# LOC541888 – Aquaporin PIP2-1, Zea mays

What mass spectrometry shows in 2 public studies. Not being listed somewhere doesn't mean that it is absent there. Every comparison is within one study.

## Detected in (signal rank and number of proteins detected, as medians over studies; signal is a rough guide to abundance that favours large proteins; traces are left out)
leaf	rank 280 of 1500 (1 study)
root	rank 240 of 1000 (2 studies, 36 to 430)

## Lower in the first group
PEG osmotic stress vs control in tolerant line [leaves of popcorn maize seedlings of the osmotic-tolerant inbred line 1824-2]: 3.5-fold (n=3)